# Homo sapiens ANXA7 – Annexin A7 [P20073] (entries 1 to 299 of 1198)

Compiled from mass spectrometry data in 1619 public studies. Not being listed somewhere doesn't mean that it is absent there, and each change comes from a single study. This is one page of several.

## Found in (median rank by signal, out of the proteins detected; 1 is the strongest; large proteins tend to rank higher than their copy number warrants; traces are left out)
- germinal vesicle oocytes — rank 89 of 6000 (1 study)
- PC-3 cells — rank 110 of 5800 (10 studies, middle half 100 to 220)
- 2-cell embryo — rank 120 of 6100 (1 study)
- NCI-H660 cells — rank 180 of 9500 (1 study)
- blastocyst — rank 200 of 5800 (1 study)
- endothelial colony forming cells — rank 240 of 8300 (1 study)
- infected red blood cells (Plasmodium falciparum with Homo sapiens) — rank 120 of 1900 (1 study)
- prostate cancer organoids — rank 240 of 7100 (1 study)
- peripheral blood AML blasts — rank 220 of 5500 (1 study)
- placenta barrier model — rank 250 of 7000 (1 study)
- PC-3 and PC-3M cells — rank 170 of 2600 (1 study)
- DU145 cells — rank 280 of 6200 (2 studies, 260 to 300)
- metastatic tumor — rank 160 of 2100 (1 study)
- cartilage chondrocytes — rank 200 of 3100 (1 study)
- prostate tumor orthograft (Homo sapiens with Mus musculus) — rank 200 of 3000 (1 study)
- memory T cells — rank 270 of 5500 (1 study)
- occipital artery — rank 240 of 4200 (1 study)
- adipose tissue mast cells — rank 200 of 3000 (1 study)
- thoracic aorta — rank 310 of 6800 (1 study)
- induced regulatory T cells — rank 240 of 3500 (1 study)
- peripheral blood leukemia cells — rank 310 of 5600 (3 studies, 280 to 420)
- skin mast cells — rank 230 of 2900 (1 study)
- OECM-1 cells — rank 350 of 6700 (1 study)
- mature monocyte-derived dendritic cells (Homo sapiens with human herpesvirus 1) — rank 270 of 3800 (1 study)
- pancreatic neuroendocrine neoplasm — rank 370 of 7000 (1 study)
- pelvis — rank 330 of 5400 (1 study)
- naive T cells — rank 330 of 5400 (1 study)
- temporal artery — rank 290 of 4200 (1 study)
- endometrial organoids — rank 150 of 1100 (1 study)
- CA1 region of hippocampus — rank 340 of 5300 (1 study)
- saliva (microbial community with Homo sapiens) — rank 170 of 1400 (1 study)
- monocyte-derived mature dendritic cells (Homo sapiens with Human alphaherpesvirus 1) — rank 300 of 3900 (1 study)
- small airway — rank 240 of 2600 (1 study)
- honeycomb cyst airway — rank 290 of 3500 (1 study)
- TEX cells — rank 400 of 6800 (1 study)
- articular chondrocytes — rank 420 of 7200 (1 study)
- monocyte-derived mature dendritic cells — rank 310 of 3900 (1 study)
- craniopharyngioma — rank 300 of 3600 (1 study)
- CD4+ CAR-T cells — rank 360 of 5100 (1 study)
- mature monocyte-derived dendritic cells — rank 310 of 3800 (1 study)
- TT cells — rank 460 of 8100 (1 study)
- vertebra — rank 390 of 5700 (1 study)
- mature monocyte-derived dendritic cells (Homo sapiens with human herpesvirus 2) — rank 320 of 3800 (1 study)
- regulatory T cells — rank 290 of 3100 (1 study)
- maternal-fetal contact region — rank 180 of 1200 (1 study)
- skull — rank 340 of 4200 (2 studies, 290 to 390)
- nasal epithelium ALI culture — rank 340 of 4300 (1 study)
- vertebral bone marrow — rank 150 of 760 (1 study)
- PSN1 cells — rank 500 of 8900 (1 study)
- thrombus — rank 220 of 1800 (2 studies, 190 to 260)
- pancreatic β-like cell spheroids — rank 270 of 2400 (1 study)
- pancreatic cancer cell lines — rank 330 of 3500 (1 study)
- monocyte-derived mature dendritic cells (Homo sapiens with Human alphaherpesvirus 2) — rank 340 of 3900 (1 study)
- OV231 cells — rank 470 of 7200 (1 study)
- lung alveoli — rank 230 of 1700 (1 study)
- liver spheroids — rank 340 of 3700 (2 studies, 330 to 340)
- peripheral blood leukocytes — rank 360 of 4100 (1 study)
- mobilized peripheral blood CD34+ cells — rank 510 of 8300 (1 study)
- OCI-Ly1 cells — rank 500 of 7900 (1 study)
- SaOS-2 cells — rank 410 of 5400 (2 studies, 270 to 560)
- Caki-2 cells — rank 260 of 2100 (2 studies, 170 to 350)
- MDA-MB-435 cells — rank 260 of 2000 (1 study)
- skin organoid epidermis — rank 480 of 7100 (1 study)
- oocytes — rank 250 of 1900 (1 study)
- uterosacral ligament — rank 170 of 870 (1 study)
- entorhinal cortex — rank 400 of 4800 (1 study)
- gastric tumor tissue immune cells — rank 240 of 1600 (1 study)
- LS180 cells — rank 610 of 11000 (1 study)
- leukemic stem/progenitor cells — rank 520 of 7800 (1 study)
- bone marrow stromal cells — rank 310 of 2800 (2 studies, 270 to 360)
- hTERT RPE-1 cells — rank 500 of 7100 (3 studies, 480 to 1500)
- HCA2 fibroblasts — rank 260 of 2000 (1 study)
- ocular surface — rank 240 of 1600 (1 study)
- embryo — rank 210 of 1200 (1 study)
- prostate tumor xenograft — rank 240 of 1500 (1 study)
- conventional CD4+ T cells — rank 340 of 3000 (1 study)
- colon submucosa/wall — rank 340 of 3000 (1 study)
- ME-1 cells — rank 470 of 5800 (1 study)
- MNT-1 cells — rank 470 of 5800 (2 studies, 310 to 630)
- MFM223 and MDA-MB-231 cells — rank 520 of 6900 (1 study)
- jejunal enteroids — rank 510 of 6700 (1 study)
- cartilage — rank 160 of 620 (1 study)
- CD3+ T cells — rank 350 of 3100 (1 study)
- BJ-5ta cells — rank 510 of 6400 (1 study)
- pericytes — rank 510 of 6500 (1 study)
- nasal epithelium ALI culture (Homo sapiens with Severe acute respiratory syndrome coronavirus 2) — rank 420 of 4300 (1 study)
- PEO1 cells — rank 500 of 6300 (1 study)
- LNCaP AI cells — rank 520 of 6700 (1 study)
- mature scar — rank 240 of 1400 (1 study)
- infrarenal aorta — rank 310 of 2300 (1 study)
- NCI-H292 cells — rank 290 of 2000 (1 study)
- VCaP cells — rank 520 of 6300 (2 studies, 440 to 600)
- skin-derived mast cells — rank 420 of 4100 (1 study)
- pancreatic islets — rank 450 of 4700 (3 studies, 190 to 660)
- bladder cancer cell lines — rank 460 of 4900 (1 study)
- activated CD4+ T cells — rank 390 of 3400 (1 study)
- HEK293A cells — rank 440 of 4400 (1 study)
- exocrine pancreas parenchyma — rank 330 of 2500 (1 study)
- gastric tumor stroma — rank 260 of 1500 (1 study)
- colon goblet cells — rank 550 of 6800 (1 study)
- CD34+ hematopoietic stem/progenitor cells — rank 560 of 7000 (1 study)
- trigeminal ganglion — rank 320 of 2300 (1 study)
- CD4+CCR6+ T cells — rank 480 of 5000 (1 study)
- epidermal keratinocytes — rank 340 of 2600 (2 studies, 94 to 600)
- left atrium — rank 500 of 5300 (1 study)
- BLM cells — rank 600 of 7700 (1 study)
- 3D bone model — rank 400 of 3300 (1 study)
- renal proximal tubular epithelial cells (Homo sapiens with BK polyomavirus) — rank 590 of 7500 (1 study)
- soleus muscle — rank 470 of 4700 (2 studies, 410 to 530)
- right atrium — rank 500 of 5200 (2 studies, 430 to 560)
- mitral valve — rank 380 of 3000 (1 study)
- alveoli — rank 260 of 1400 (1 study)
- white blood cells — rank 320 of 2100 (2 studies, 230 to 410)
- adipocytes — rank 430 of 3700 (2 studies, 240 to 610)
- LX-2 cells — rank 600 of 7300 (2 studies, 520 to 680)
- reticulocytes — rank 240 of 1200 (1 study)
- synovial membrane — rank 580 of 7000 (1 study)
- platelets — rank 390 of 3100 (7 studies, 280 to 660)
- KM12SM cells — rank 580 of 6700 (1 study)
- T cells — rank 430 of 3700 (7 studies, 240 to 810)
- epithelium overlying fibroblastic foci — rank 350 of 2500 (1 study)
- gastric tumor tissue — rank 270 of 1500 (1 study)
- HSMM-C3 cells — rank 450 of 4100 (1 study)
- cerebral thrombus — rank 160 of 530 (1 study)
- blood neutrophils — rank 420 of 3500 (10 studies, middle half 360 to 440)
- renal proximal tubular epithelial cells — rank 620 of 7500 (1 study)
- myocardium — rank 380 of 2800 (1 study)
- neutrophils — rank 380 of 2900 (5 studies, 280 to 450)
- kidney tubular epithelial cells — rank 690 of 9200 (1 study)
- bronchial epithelial cells — rank 440 of 3700 (3 studies, 400 to 820)
- exocrine pancreas — rank 550 of 5800 (2 studies, 500 to 600)
- kidney cortex — rank 490 of 4600 (2 studies, 430 to 550)
- prostate — rank 360 of 2500 (4 studies, 200 to 580)
- HMy2.C1R cells — rank 640 of 7700 (1 study)
- liver sinusoidal endothelial cells — rank 600 of 6800 (1 study)
- bone marrow leukemic blasts — rank 340 of 2200 (1 study)
- ovarian tumor — rank 630 of 7300 (3 studies, 590 to 800)
- lung adenocarcinoma cells — rank 550 of 5600 (3 studies, 540 to 580)
- 1321N1 cells — rank 770 of 11000 (1 study)
- trophectoderm-like cells — rank 690 of 8600 (1 study)
- transplanted colon organoids — rank 510 of 4700 (1 study)
- kidney tubulointerstitium — rank 610 of 6800 (1 study)
- perirhinal cortex — rank 520 of 4900 (1 study)
- hepatic stellate cells — rank 600 of 6400 (1 study)
- iPSC-derived microglia — rank 510 of 4800 (4 studies, 460 to 1000)
- pancreatic tumor — rank 530 of 5100 (4 studies, 380 to 1200)
- DKFZ-BT66 cells — rank 560 of 5700 (1 study)
- middle temporal gyrus — rank 420 of 3200 (1 study)
- epidermis — rank 320 of 1900 (5 studies, 150 to 460)
- pancreatic tumor epithelium — rank 420 of 3200 (1 study)
- epidermis of skin equivalent — rank 460 of 3700 (1 study)
- chronic lymphocytic leukemia cells — rank 470 of 3800 (3 studies, 440 to 500)
- HFFF-TERT fibroblasts — rank 630 of 6900 (2 studies, 580 to 680)
- NCI-H2030 cells — rank 570 of 5600 (2 studies, 550 to 590)
- Purkinje cells — rank 440 of 3400 (1 study)
- RH36 cells — rank 500 of 4300 (1 study)
- skin dermal-epidermal junction — rank 230 of 920 (1 study)
- pericytes (Homo sapiens with Human immunodeficiency virus 1 with Severe acute respiratory syndrome coronavirus 2) — rank 620 of 6500 (1 study)
- kidney tubules — rank 540 of 5000 (1 study)
- red blood cells — rank 170 of 490 (7 studies, 150 to 190)
- glomerulus — rank 310 of 1600 (6 studies, 230 to 440)
- right atrial appendage — rank 490 of 3900 (1 study)
- head and neck squamous cell carcinoma tumor — rank 750 of 9200 (1 study)
- K562 cells — rank 600 of 5900 (24 studies, middle half 520 to 830)
- dermal lymphatic endothelial cells — rank 530 of 4600 (1 study)
- fibroblastic foci — rank 350 of 2000 (2 studies, 200 to 500)
- uterine fluid — rank 380 of 2400 (1 study)
- SW48 cells — rank 460 of 3400 (1 study)
- H441 cells — rank 680 of 7600 (3 studies, 640 to 1700)
- left atrial appendage — rank 370 of 2200 (1 study)
- luminal progenitor cells — rank 600 of 5800 (1 study)
- dentate gyrus — rank 550 of 4900 (1 study)
- meninges — rank 420 of 2800 (2 studies, 250 to 580)
- HFFF-TERT fibroblasts (Homo sapiens with Vaccinia virus) — rank 660 of 6900 (2 studies, 610 to 710)
- HMEC-1 cells — rank 460 of 3300 (1 study)
- cervical squamous cell carcinoma cells — rank 630 of 6300 (1 study)
- sensorimotor cortex — rank 450 of 3200 (1 study)
- B cells — rank 430 of 2900 (3 studies, 410 to 1300)
- osteoblasts — rank 670 of 7100 (1 study)
- KM12C cells — rank 660 of 6800 (1 study)
- A431 cells — rank 630 of 6200 (4 studies, 530 to 800)
- SCC61 cells — rank 460 of 3300 (1 study)
- MRC-5 cells (Homo sapiens with Simian adenovirus Y25 with Severe acute respiratory syndrome coronavirus 2) — rank 620 of 5900 (1 study)
- carotid artery — rank 290 of 1300 (2 studies, 140 to 440)
- CD8+ CAR-T cells — rank 650 of 6400 (1 study)
- stratum corneum — rank 480 of 3500 (1 study)
- CD34+ bone marrow cells — rank 520 of 4100 (1 study)
- CD8+ T cells — rank 390 of 2400 (4 studies, 230 to 680)
- mural thrombus — rank 340 of 1700 (1 study)
- aortic valve — rank 500 of 3800 (1 study)
- MRC-5 cells — rank 630 of 5900 (1 study)
- bone marrow reticulocytes — rank 340 of 1700 (1 study)
- CD4+ T cells — rank 590 of 5200 (4 studies, 270 to 1300)
- ACHN cells — rank 480 of 3400 (1 study)
- H4 cells — rank 580 of 5100 (1 study)
- monocytes — rank 440 of 2900 (4 studies, 410 to 450)
- aortic smooth muscle cells — rank 590 of 5300 (1 study)
- skin fibroblasts — rank 520 of 4100 (9 studies, middle half 430 to 650)
- Hs68 cells — rank 280 of 1200 (1 study)
- pericytes (Homo sapiens with Severe acute respiratory syndrome coronavirus 2) — rank 660 of 6500 (1 study)
- AC16 cells — rank 660 of 6500 (2 studies, 610 to 720)
- A549 cells (Homo sapiens with Influenza A virus) — rank 700 of 7100 (4 studies, 660 to 750)
- intrahepatic cholangiocarcinoma cell lines — rank 430 of 2700 (1 study)
- AsPC-1 cells — rank 520 of 4000 (3 studies, 480 to 840)
- pleura — rank 620 of 5500 (1 study)
- KMS-34 cells — rank 570 of 4700 (1 study)
- U-87 MG cells — rank 600 of 5200 (4 studies, 500 to 690)
- SW1463 cells — rank 770 of 8600 (1 study)
- ovarian carcinoma — rank 560 of 4400 (1 study)
- SD-1 cells — rank 630 of 5700 (1 study)
- thyroid gland — rank 530 of 4000 (3 studies, 450 to 540)
- cancer-associated fibroblasts — rank 690 of 6700 (2 studies, 270 to 1100)
- dental pulp stem cells — rank 560 of 4400 (1 study)
- OE33 cells — rank 570 of 4600 (2 studies, 360 to 780)
- adrenal gland — rank 670 of 6300 (3 studies, 660 to 1500)
- brown adipocytes — rank 470 of 3100 (1 study)
- peripheral blood mononuclear cells — rank 660 of 5900 (5 studies, 500 to 980)
- HaCaT cells (Homo sapiens with Human alphaherpesvirus 1) — rank 650 of 5800 (1 study)
- ML-2 cells — rank 650 of 5800 (1 study)
- meibomian gland carcinoma cells — rank 520 of 3800 (1 study)
- dermis — rank 430 of 2500 (2 studies, 250 to 610)
- Kasumi-1 cells — rank 620 of 5200 (2 studies, 570 to 670)
- liver metastasis — rank 720 of 7000 (1 study)
- femoral artery — rank 520 of 3600 (1 study)
- air-liquid interface bronchial epithelial cultures (Homo sapiens with Rhinovirus C) — rank 380 of 1900 (1 study)
- CHLA-266 cells — rank 460 of 2700 (1 study)
- tumor interstitial fluid — rank 420 of 2200 (1 study)
- IMR-90 cells — rank 760 of 7500 (1 study)
- A1847 cells — rank 580 of 4400 (1 study)
- SET-2 cells — rank 680 of 5900 (1 study)
- bronchoalveolar lavage fluid — rank 330 of 1400 (4 studies, 230 to 610)
- OV81.2 cells — rank 750 of 7200 (1 study)
- monocytes (Homo sapiens with Zika virus) — rank 470 of 2800 (1 study)
- SK-OV-3 cells — rank 590 of 4400 (4 studies, 350 to 860)
- A673 cells — rank 680 of 5900 (2 studies, 580 to 790)
- urinary bladder — rank 600 of 4600 (1 study)
- distal colon — rank 350 of 1600 (1 study)
- JeKo-1 cells — rank 660 of 5500 (1 study)
- prostate cancer cells — rank 600 of 4500 (4 studies, 57 to 1200)
- A549 cells — rank 700 of 6200 (30 studies, middle half 640 to 810)
- vertebral bone — rank 170 of 360 (1 study)
- interventricular septum — rank 660 of 5400 (1 study)
- brain microvascular endothelial cells — rank 630 of 4900 (5 studies, 510 to 1100)
- glomeruli — rank 360 of 1600 (3 studies, 300 to 480)
- jejunal mucosa — rank 720 of 6400 (1 study)
- left ventricle — rank 640 of 5000 (5 studies, 400 to 800)
- iris — rank 480 of 2800 (1 study)
- HUVEC-CS cells — rank 700 of 5900 (1 study)
- Caco-2 cells — rank 610 of 4500 (7 studies, 140 to 1400)
- proximal colon — rank 360 of 1600 (1 study)
- SCC13 cells — rank 600 of 4400 (1 study)
- LNCaP-abl cells — rank 400 of 1900 (1 study)
- semen — rank 390 of 1800 (1 study)
- Huh7 cells (Homo sapiens with MERS coronavirus) — rank 760 of 6900 (1 study)
- PL45 cells — rank 460 of 2500 (1 study)
- skin tumor — rank 740 of 6500 (1 study)
- KG-1 cells — rank 710 of 6000 (1 study)
- naive B cells — rank 530 of 3300 (2 studies, 450 to 600)
- HepaRG cells — rank 430 of 2200 (3 studies, 430 to 570)
- BEAS-2B cells — rank 460 of 2500 (3 studies, 410 to 680)
- MM.1S cells — rank 700 of 5600 (8 studies, middle half 590 to 920)
- pancreatic ductal adenocarcinoma xenograft (Homo sapiens with Mus musculus) — rank 490 of 2800 (1 study)
- myoblasts (Homo sapiens with Zika virus) — rank 530 of 3300 (1 study)
- carotid atherosclerotic plaque — rank 510 of 3000 (2 studies, 470 to 560)
- RD cells — rank 820 of 7700 (2 studies, 450 to 1200)
- Calu-3 cells — rank 810 of 7400 (2 studies, 520 to 1100)
- melanoma — rank 800 of 7300 (3 studies, 670 to 2500)
- liver — rank 640 of 4700 (21 studies, middle half 610 to 810)
- SKOV3-IP1 cells — rank 750 of 6300 (1 study)
- ReN-derived astrocytes — rank 460 of 2300 (1 study)
- LNCaP cells — rank 670 of 5000 (8 studies, middle half 500 to 750)
- A549 cells (Homo sapiens with Simian adenovirus Y25 with Severe acute respiratory syndrome coronavirus 2) — rank 760 of 6400 (1 study)
- HCT-15 cells — rank 730 of 5900 (2 studies, 340 to 1100)
- breast tumor — rank 540 of 3200 (9 studies, middle half 450 to 580)
- COR-L24 cells — rank 880 of 8500 (1 study)
- NB1 cells — rank 880 of 8300 (2 studies, 520 to 1200)
- lung tumor — rank 660 of 4700 (5 studies, 450 to 1100)
- aortic endothelial cells — rank 760 of 6100 (2 studies, 500 to 1000)
- coronary artery smooth muscle cells — rank 580 of 3600 (2 studies, 480 to 680)
- iPSC-derived cardioids — rank 650 of 4600 (1 study)
- Mono-Mac-6 cells — rank 750 of 6000 (1 study)
- macrophages — rank 580 of 3600 (2 studies, 530 to 630)
- keratinocytes — rank 620 of 4100 (6 studies, 380 to 1300)
- tear fluid — rank 500 of 2700 (6 studies, 280 to 580)
- lymphoblastoid cells — rank 580 of 3600 (2 studies, 500 to 660)
- colon — rank 640 of 4300 (9 studies, middle half 500 to 670)
- SiHa cells (Homo sapiens with Human papillomavirus type 16) — rank 610 of 3900 (1 study)
- lymph node — rank 440 of 2000 (1 study)
- MDA-MB-436 cells — rank 400 of 1600 (1 study)
- SW620 cells — rank 700 of 5000 (6 studies, 590 to 1700)
- dermal fibroblasts — rank 720 of 5300 (10 studies, middle half 390 to 830)
- bronchial epithelial cells (Homo sapiens with Severe acute respiratory syndrome-related coronavirus) — rank 720 of 5400 (1 study)
- A549-hACE2 cells — rank 800 of 6700 (1 study)
- A549 cells (Homo sapiens with Influenza B virus) — rank 720 of 5300 (1 study)
- RPTEC/TERT1 cells — rank 570 of 3300 (2 studies, 500 to 630)
- NCI-H23 cells — rank 720 of 5400 (2 studies, 460 to 990)
- Hs 766T cells — rank 480 of 2400 (2 studies, 450 to 510)
- Panc-1 cells — rank 740 of 5600 (8 studies, middle half 560 to 830)
- HFFF-TERT fibroblasts (Homo sapiens with Human betaherpesvirus 5) — rank 830 of 7000 (2 studies, 720 to 930)